## Sus scrofa G protein subunit beta 4 (GNB4)

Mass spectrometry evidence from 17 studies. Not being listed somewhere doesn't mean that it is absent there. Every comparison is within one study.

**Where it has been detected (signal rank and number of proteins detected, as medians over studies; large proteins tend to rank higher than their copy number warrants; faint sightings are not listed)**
• lung lower lobe — #280 of 3200 (1 study)
• lung upper lobe — #290 of 2900 (1 study)
• duodenum — #370 of 3500 (1 study)
• jejunum — #420 of 3500 (1 study)
• stomach fundus — #380 of 2400 (1 study)
• glomerulus — #370 of 1400 (1 study)
• distal colon — #580 of 3200 (1 study)
• pancreas — #800 of 6000 (1 study)
• ileum — #600 of 3300 (1 study)
• lung — #850 of 4600 (1 study)
• caudate nucleus — #1200 of 5100 (1 study)
• artery — #860 of 2100 (1 study)
• cerebral cortex — #1400 of 4600 (1 study)
• lung — #1500 of 4200 (2 studies, 1400 to 1600)
• small intestine submucosa — #860 of 1300 (1 study)
• airway leukocytes — #1400 of 2400 (1 study)
• longissimus dorsi muscle — #2200 of 5100 (1 study)
• cecum — #2000 of 3500 (1 study)
• stomach pylorus — #2000 of 3000 (1 study)
• pituitary gland — #3100 of 6400 (1 study)
• proximal colon — #2300 of 3500 (1 study)
• liver — #3200 of 5600 (1 study)

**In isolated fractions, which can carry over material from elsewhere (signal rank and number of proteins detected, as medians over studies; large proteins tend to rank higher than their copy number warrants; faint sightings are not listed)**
• seminal plasma, extracellular vesicles — #300 of 1700 (3 studies, 120 to 480)

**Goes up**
• backfat of Ningxiang barrow pigs | 360 days vs 60 days of age | 1.4-fold (n=3)

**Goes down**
• longissimus dorsi muscle of large-body Lijiang pigs | 6 months vs 0 months old, large-body Lijiang pigs | 1.8-fold (n=3)